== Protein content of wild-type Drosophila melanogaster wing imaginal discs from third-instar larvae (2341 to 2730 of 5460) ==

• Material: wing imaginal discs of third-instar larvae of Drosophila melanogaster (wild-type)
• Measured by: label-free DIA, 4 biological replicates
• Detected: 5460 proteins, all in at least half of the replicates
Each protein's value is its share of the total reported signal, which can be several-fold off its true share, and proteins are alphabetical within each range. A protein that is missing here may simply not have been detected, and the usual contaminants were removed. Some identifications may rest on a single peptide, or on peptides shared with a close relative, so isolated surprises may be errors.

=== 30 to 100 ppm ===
gene_name	protein
13506	FI23916p1
A16	LD10135p
Alg11	GDP-Man:Man(3)GlcNAc(2)-PP-Dol alpha-1,2-mannosyltransferase
Alg3	Dolichyl-P-Man:Man5GlcNAc2-PP-dolichol alpha-1,3-mannosyltransferase Alg3
Alp2	Alkaline phosphatase
AMPKalpha	AMP-activated protein kinase alpha subunit, isoform A
Ance	Angiotensin-converting enzyme
Ankle2	Ankyrin repeat and LEM domain-containing protein 2 homolog
anon-69Ag	FI19811p1
anon-WO0118547.376	BUD13 homolog
anon-WO0172774.24	UBX domain-containing protein 4
anon-WO0172774.52	RH33377p
anon-WO02059370.13	Carboxypeptidase
Apt1	palmitoyl-protein hydrolase
Arpc3A	Actin-related protein 2/3 complex subunit 3
arr	Low-density lipoprotein receptor-related protein
asp	Protein abnormal spindle
Asun	Protein asunder
ATPsynE	ATP synthase subunit e, mitochondrial
baz	Bazooka, isoform B
bbg	Big bang, isoform C
BcDNA:RE30174	CG16985 protein
BcDNA:RH04491	RH04491p
Bdbt	Protein Bride of doubletime
ben	Ubiquitin-conjugating enzyme E2 N
bib	Neurogenic protein big brain
bnb	Protein bangles and beads
BOD1	Biorientation defective 1, isoform E
boi	Brother of ihog, isoform G
bon	Bonus, isoform C
Brf	B-related factor 1
Brms1	BRMS1 transcriptional repressor
bs13c01.y1	Mitochondrial fission process protein 1
CC9	LD19131p
Ccp84Ag	Ccp84Ag
Cdc23	Cell division cycle 23, isoform A
Cdep	Moesin/ezrin/radixin homolog 1
Cdk7	Cyclin-dependent kinase 7
CG11935	palmitoyl-protein hydrolase
CG12096	26S proteasome non-ATPase regulatory subunit 5
CG13372	LD21943p
CG14308	Uncharacterized protein, isoform D
CG15027	Translation machinery-associated protein 16 homolog
CG15099	Protein DOP1 homolog
Cg17746	protein-serine/threonine phosphatase
CG17973	LD40565p
CG31957	Probable RNA-binding protein EIF1AD
CG4953	Probable trafficking protein particle complex subunit 13 homolog
CG5181	SOSS complex subunit B homolog
CG5316	Aprataxin-like protein
CG5382	Zinc finger protein-like 1 homolog
CG5521	Probable Rho GTPase-activating protein CG5521
cg5800	ATP-dependent RNA helicase
CG6073	Protein HGH1 homolog
CG6550	Threonylcarbamoyladenosine tRNA methylthiotransferase
CG7065	Uncharacterized protein CG7065
CG7472	FI13065p
CG7741	CWF19-like protein 1 homolog
cg7903	Uncharacterized protein, isoform A
CG8414	Polynucleotide 5'-hydroxyl-kinase NOL9
CG9286	Protein BCCIP homolog
cg9346	U2 snRNP-associated SURP motif-containing protein
CG9705	Cold shock domain-containing protein CG9705
Chpf	Hexosyltransferase
ClC-b	Chloride channel protein
Clic	Chloride intracellular channel Clic
ClpX	Caseinolytic protease chaperone subunit, isoform C
cmet	CENP-meta, isoform C
cnn	Centrosomin
coil	Coilin
Coq8	Coenzyme Q8
Cpsf5	Cleavage and polyadenylation specificity factor subunit 5
crb	Protein crumbs
CSN3	COP9 signalosome complex subunit 3
csul	Protein arginine N-methyltransferase 5
csw	Tyrosine-protein phosphatase corkscrew
CT16527	GH04232p
CtsF	Cathepsin F
CYC4	RING-type E3 ubiquitin transferase
cyp33	Peptidyl-prolyl cis-trans isomerase E
Cyp4g1	Cytochrome P450 4g1
d3635	2',5'-phosphodiesterase 12
d4	D4, isoform A
dachs	Dachs, isoform E
dah	Discontinuous actin hexagon
dally	Division abnormally delayed protein
Dbct	Dihydrolipoamide acetyltransferase component of pyruvate dehydrogenase complex
DCP2	Decapping protein 2, isoform E
DCTN6-p27	Dynactin subunit 6
Ddrgk1	DDRGK domain-containing protein 1
Dera	deoxyribose-phosphate aldolase
DIP1	DISCO interacting protein 1, isoform D
DIP2	Disco-interacting protein 2
Dlc90F	Dynein light chain Tctex-type
Dmel\CG10139	GH05836p
Dmel\CG10413	Solute carrier family 12 member 9
Dmel\CG10512	Uncharacterized protein, isoform A
Dmel\CG10903	18S rRNA (guanine-N(7))-methyltransferase
Dmel\CG10907	Spliceosome-associated protein CWC27 homolog
Dmel\CG11030	FI04466p
Dmel\CG11164	Ribonuclease H2 subunit B
Dmel\CG11307	LD14019p
Dmel\CG11710	Uncharacterized protein, isoform B
Dmel\CG12499	Nucleolar pre-ribosomal-associated protein 1
Dmel\CG1309	GH07444p
Dmel\CG14258	Uncharacterized protein
Dmel\CG14442	Uncharacterized protein, isoform A
Dmel\CG15012	GEO04055p1
Dmel\CG16903	LD24704p
Dmel\CG17266	Peptidyl-prolyl cis-trans isomerase
Dmel\CG17660	GH17801p
Dmel\CG1965	LD29489p
Dmel\CG2063	LP07727p
Dmel\CG2233	GH20802p
Dmel\CG2972	RNA-binding protein NOB1
Dmel\CG3163	LD24355p
Dmel\CG31937	IP05441p
Dmel\CG33217	RE15216p
Dmel\CG3500	Protein TEX261
Dmel\CG3566	Cytochrome b5
Dmel\CG3594	FI01540p
Dmel\CG3625	GH04039p
Dmel\CG3732	Zinc finger Ran-binding domain-containing protein 2
Dmel\CG4036	Uncharacterized protein, isoform A
Dmel\CG42394	HDC12925
Dmel\CG4382	FI17410p1
Dmel\CG4537	Cysteine-rich PDZ-binding protein
Dmel\CG5196	Palmitoyltransferase
Dmel\CG5290	FI02004p
Dmel\CG5292	RE41712p
Dmel\CG5776	LD25466p
Dmel\CG6180	GH25425p
Dmel\CG6567	palmitoyl-protein hydrolase
Dmel\CG6695	SD06668p
Dmel\CG6700	Uncharacterized protein, isoform A
Dmel\CG6766	Endoplasmic reticulum lectin 1
Dmel\CG6791	LD43035p
Dmel\CG6983	Adipose-secreted signaling protein
Dmel\CG7133	DnaJ homolog subfamily B member 9
Dmel\CG7275	DDB1- and CUL4-associated factor 13
Dmel\CG7379	Inhibitor of growth protein
Dmel\CG7739	RE36966p
Dmel\CG7966	Methanethiol oxidase
Dmel\CG8003	LD35289p
Dmel\CG8079	LD27413p
Dmel\CG8892	UBX domain-containing protein 7
Dmel\CG9175	FI09914p
Dmel\CG9257	Malectin domain-containing protein
Dmel\CG9467	Uncharacterized protein, isoform C
Dmel\CG9839	LD40589p
Dmel\CG9953	Serine protease K12H4.7
Dme_CG7627	Multidrug resistance protein 5, isoform E
Dm_2L:23546	Uncharacterized protein, isoform E
Dnaaf5	Dynein axonemal assembly factor 5
Doa	Serine/threonine-protein kinase Doa
dock	SH2/SH3 adapter protein dreadlocks
Dronc	Caspase Dronc
ds	Protein dachsous
Dyb	Dystrobrevin, isoform F
Eato	Engulfment ABC transporter in the ovary, isoform B
EG:65F1.1	EG:65F1.1 protein
EG:8D8.4	EG:8D8.4 protein
eIF1	Eukaryotic translation initiation factor eIF1
eIF2D	Eukaryotic translation initiation factor 2D
Eip63E	Ecdysone-induced protein 63E, isoform N
ena	Protein enabled
Esyt2	Extended synaptotagmin-like protein 2, isoform C
FASN3	Fatty acid synthase 3
FBpp0074674	FI21813p1
Fcp1	RNA polymerase II subunit A C-terminal domain phosphatase
for	cGMP-dependent protein kinase, isozyme 2 forms cD4/T1/T3A/T3B
fra	FI24025p1
ft	Cadherin-related tumor suppressor
g	AP-3 complex subunit delta
galectin	Galectin
Galphaq	G protein alpha q subunit
garz	Gartenzwerg, isoform B
Gclc	Glutamate--cysteine ligase
gd	Serine protease gd
Girdin	Girdin, isoform A
Gpat4	Glycerol-3-phosphate acyltransferase 4, isoform D
GstE13	Glutathione S transferase E13, isoform A
GstE6	Glutathione S transferase E6
GstT3	Glutathione S transferase T3, isoform B
gzl	E3 ubiquitin-protein ligase Godzilla
Hakai	E3 ubiquitin-protein ligase Hakai
hh	Protein hedgehog
Hil	Hillarin
Hmr	Hmr
HP1c	Heterochromatin protein 1c
HP4	FI01426p
Hr78	Nuclear hormone receptor HR78
Hrd3	HMG-coA reductase degradation 3, isoform A
Ibf2	Insulator binding factor 2
ida	Anaphase-promoting complex subunit 5
ImpE2	20-hydroxyecdysone protein
IntS1	Integrator complex subunit 1
IntS9	Integrator complex subunit 9
Jarid2	Jumonji, AT rich interactive domain protein 2
Jon65Aiv	Jonah 65Aiv
jvl	Javelin-like, isoform D
kermit	GH21964p
kmr	Kramer, isoform I
kto	Mediator of RNA polymerase II transcription subunit 12
kuz	Kuzbanian, isoform A
l(2)10685	NOL1/NOP2/Sun domain family member 4
l(2)SH0834	FI06463p
l(2)tid	DnaJ homolog l(2)tid, mitochondrial
l(3)76BDm	FI18195p1
lace	serine C-palmitoyltransferase
lap	Phosphatidylinositol-binding clathrin assembly protein LAP
Larp7	La-related protein 7
ldbr	Lariat debranching enzyme
Lrpprc2	EG:BACN32G11.3 protein
Lst8	Protein LST8 homolog
magu	FI05255p
MBD-like	Methyl-CpG binding domain protein-like, isoform C
MCTS1	Malignant T-cell-amplified sequence 1 homolog
mdcds_12730	Uncharacterized protein, isoform D
MED17	Mediator of RNA polymerase II transcription subunit 17
MED19	Mediator of RNA polymerase II transcription subunit 19
MED20	Mediator of RNA polymerase II transcription subunit 20
MED23	Mediator of RNA polymerase II transcription subunit 23
mei-38	Meiotic 38, isoform C
meigo	Solute carrier family 35 member B1 homolog
Mettl3	N(6)-adenosine-methyltransferase MT-A70-like protein
Mfap1	Microfibrillar-associated protein 1
mge	Mitochondrial import receptor subunit TOM22 homolog
Mhcl	Myosin heavy chain-like, isoform B
mindy3	Ubiquitin carboxyl-terminal hydrolase MINDY-3 homolog
Mlc1	Myosin light chain alkali
Mocs3	Adenylyltransferase and sulfurtransferase MOCS3
mof	Histone acetyltransferase MOF
mRpL13	Large ribosomal subunit protein uL13m
mRpL22	Large ribosomal subunit protein uL22m
mRpL32	Large ribosomal subunit protein bL32m
mRpL44	Mitochondrial ribosomal protein L44
mRpL55	Large ribosomal subunit protein mL55
mRpL9	Large ribosomal subunit protein bL9m
mRpS11	Mitochondrial ribosomal protein S11
mRpS21	Mitochondrial ribosomal protein S21, isoform A
mRpS24	Small ribosomal subunit protein uS3m
mRpS31	28S ribosomal protein S31, mitochondrial
mRpS35	LD06441p
mt:Cyt-b	Cytochrome b
Myb	Myb protein
nahoda	GH04942p
ND-ASHI	NADH dehydrogenase [ubiquinone] 1 beta subcomplex subunit 8, mitochondrial
ND-B14.5B	NADH dehydrogenase [ubiquinone] 1 subunit C2
Ndc80	Kinetochore protein NDC80
neb	Kinesin-like protein unc-104
Nedd8	Ubiquitin-like protein NEDD8
Nepl21	Neprilysin-like 21
Neurochondrin	Neurochondrin homolog
NiPp1	Nuclear inhibitor of protein phosphatase 1
norpA	1-phosphatidylinositol 4,5-bisphosphate phosphodiesterase
nsl1	Non-specific lethal 1, isoform M
Nsun5	28S rRNA (cytosine-C(5))-methyltransferase
numb	Protein numb
Nup107	Nuclear pore complex protein Nup107
Odj	LD33778p
orb2	Translational regulator orb2
Orc3	Origin recognition complex subunit 3
otk	Tyrosine-protein kinase-like otk
Paf-AHalpha	Platelet-activating factor acetylhydrolase IB subunit beta homolog
pan	Protein pangolin, isoform J
PAN2	PAN2-PAN3 deadenylation complex catalytic subunit PAN2
Papss	PAPS synthetase, isoform D
PCID2	PCI domain-containing protein 2 homolog
Pcyt1	choline-phosphate cytidylyltransferase
Pebp1	LP12095p
Pepck1	Phosphoenolpyruvate carboxykinase [GTP]
Pex14	Peroxisomal membrane protein PEX14
Pex3	Peroxisomal assembly protein PEX3
pho	Polycomb protein PHO
phr	Deoxyribodipyrimidine photo-lyase
Pi3K21B	Pi3K21B, isoform B
Pi3K68D	LD28067p
PIG-K	Putative GPI-anchor transamidase
Pitslre	Serine/threonine-protein kinase PITSLRE
PolD2	DNA polymerase delta subunit 2
PolE2	DNA polymerase epsilon subunit 2
Polr2G	DNA-directed RNA polymerase II subunit RPB7
Polr3B	DNA-directed RNA polymerase III subunit RPC2
Prim1	DNA primase small subunit
Prp4k	Serine/threonine-protein kinase PRP4 homolog
qsm	GH08941p
Rab3GAP1	Rab3 GTPase-activating protein catalytic subunit
Rab40	RE54550p
Rai1	Decapping and exoribonuclease protein Rai1
Rb97D	Ribonucleoprotein RB97D
Rbf	Retinoblastoma family protein
Rbp1-like	Rbp1-like, isoform B
Rcd1	Reduction in Cnn dots 1, isoform E
Rif1	Telomere-associated protein RIF1
Rint1	RINT1-like protein
RIOK2	non-specific serine/threonine protein kinase
Rlb1	Rlb1
Rlip	RalA-binding protein 1
robo2	Roundabout 2, isoform B
Rpp30	GH06023p
Sat	SD26038p
scaf6	LD21442p
Sccpdh2	RH49330p
sds22	GH07711p
Sec22	Secretory 22, isoform B
Sec3	Exocyst complex component 1
Sec6	Exocyst complex component 3
Sec8	Exocyst complex component 4
Septin5	Septin
Set1	Histone-lysine N-methyltransferase SETD1
Setd3	Actin-histidine N-methyltransferase
Sfmbt	Polycomb protein Sfmbt
sgl	UDP-glucose 6-dehydrogenase
shf	Protein shifted
sinu	Sinuous
sip3	E3 ubiquitin-protein ligase HRD1
skd	Mediator of RNA polymerase II transcription subunit 13
Ski6	FI07225p
slf	HL04814p
slmb	Supernumerary limbs, isoform B
SMC5	Structural maintenance of chromosomes protein 5
Smg6	GH14566p
Snx27	LD13361p
Sou	GH10162p
Spc105R	Spc105-related, isoform B
Spc25	Kinetochore protein Spc25
spd-2	BcDNA.LD24702
Spg7	Paraplegin, isoform A
spidey	RH59310p
Spn55B	SD11922p
Spn77Ba	Serine protease inhibitor 77Ba
Spn88Ea	Serine protease inhibitor 88Ea
SPoCk	Secretory pathway calcium atpase, isoform G
Src64B/rl	Tyrosine-protein kinase Src64B
Srlp	LP03547p
Sry-delta	Serendipity locus protein delta
ste24a	CAAX prenyl protease
Steep1	STING ER exit protein
Strip	AT25231p
Su(H)	Suppressor of hairless protein
su(sable)	Protein suppressor of sable
Su(var)2-10	Suppressor of variegation 2-10, isoform I
Surf1	SURF1-like protein
svr	Carboxypeptidase D
Swim	RE01730p
Taf4	Transcription initiation factor TFIID subunit 4
Tango2	Transport and Golgi organization protein 2
Tbc1d15-17	TBC1 domain family member 15
Tbc1d22	LD44506p
Tbc1d8-9	GH16847p
Tbcc	LD34582p
Ten-a	Teneurin-a
Tep2	CD109 antigen
Tes	Testin
THADA	tRNA (32-2'-O)-methyltransferase regulator THADA
Thg	Probable tRNA(His) guanylyltransferase
thoc7	THO complex protein 7
Tig	Tiggrin
Tmem126	Transmembrane protein 126
Tmem70	Transmembrane protein 70 homolog, mitochondrial
Tmep	IP17403p
tmod	Tropomodulin, isoform N
TMPK	Thymidylate kinase
Tpst	Protein-tyrosine sulfotransferase
Trax	FI16517p1
Trmt10A	tRNA (guanine(9)-N(1))-methyltransferase Trmt10A
Trs23	Trafficking protein particle complex subunit
TSG101	Tumor suppressor protein 101
tst	LD23303p
Ubc10	Ubiquitin-conjugating enzyme E2-18 kDa
UbcE2H	Ubiquitin-conjugating enzyme E2 H
Ubr3	E3 ubiquitin-protein ligase Ubr3
uex	Unextended protein
Ugt302K1	UDP-glucuronosyltransferase
Ugt317A1	RE07815p
unk	RING finger protein unkempt
Upf3	FI21285p1
uri	Unconventional prefoldin RPB5 interactor-like protein
Uros1	uroporphyrinogen-III synthase
Use1	Vesicle transport protein USE1
Vajk3	HL02234p
Vha13	V-type proton ATPase subunit G
Vha16-1	V-type proton ATPase 16 kDa proteolipid subunit c
Vps45	Vacuolar protein sorting-associated protein 45
wcy	WW domain-containing adapter protein with coiled-coil homolog
Wdr33	LD24014p
XRCC1	FI04011p
Zir	LD20667p
zormin	Zormin, isoform J